== FN3KRP Protein-ribulosamine 3-kinase, Bos taurus ==

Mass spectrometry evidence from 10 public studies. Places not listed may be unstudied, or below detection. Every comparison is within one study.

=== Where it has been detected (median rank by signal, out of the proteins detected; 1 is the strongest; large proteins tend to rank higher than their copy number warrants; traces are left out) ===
* kidney: no. 710 of 5200 (1 study)
* submandibular gland: no. 740 of 3100 (1 study)
* vitreous humor: no. 680 of 1200 (1 study)
* embryo: no. 910 of 1700 (1 study)
* arcuate nucleus: no. 1500 of 4300 (1 study)
* testis: no. 1700 of 4400 (1 study)
* anterior pituitary: no. 1800 of 3800 (1 study)
* sperm: no. 1600 of 2500 (1 study)
* myoblasts: no. 3100 of 4800 (1 study)

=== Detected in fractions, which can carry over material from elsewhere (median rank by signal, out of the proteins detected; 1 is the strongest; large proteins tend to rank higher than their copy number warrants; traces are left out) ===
* lens cortex, insoluble fraction: no. 160 of 1200 (1 study)
* lens cortex, soluble fraction: no. 130 of 710 (1 study)

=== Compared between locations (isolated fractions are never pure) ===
* outer cortex region 2 vs inner cortex [insoluble fraction of lens cortex fiber cells from bovine lenses]: 1.6x lower (n=4)